== CG13372, LD21943p, Drosophila melanogaster [Q9I7Z8] ==

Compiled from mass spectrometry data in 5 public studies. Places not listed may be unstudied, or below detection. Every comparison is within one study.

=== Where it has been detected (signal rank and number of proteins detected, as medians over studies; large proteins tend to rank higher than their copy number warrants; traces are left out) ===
S2R+ cells — #1100 of 4200 (1 study)
larva — #3500 of 5000 (1 study)
prepupa — #4600 of 6900 (1 study)

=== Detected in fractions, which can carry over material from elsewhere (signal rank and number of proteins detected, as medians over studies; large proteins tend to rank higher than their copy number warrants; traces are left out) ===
Kc167 cells, nucleus — #340 of 3600 (1 study)
embryo, nuclear matrix — #300 of 1300 (1 study)

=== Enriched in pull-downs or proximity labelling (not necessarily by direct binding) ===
detour:GFP pull-down vs GFP alone, in anti-GFP pull-downs from Drosophila S2 cells vs anti-GFP pull-downs from Drosophila S2 cells expressing GFP: quantified only in detour:GFP (n=3)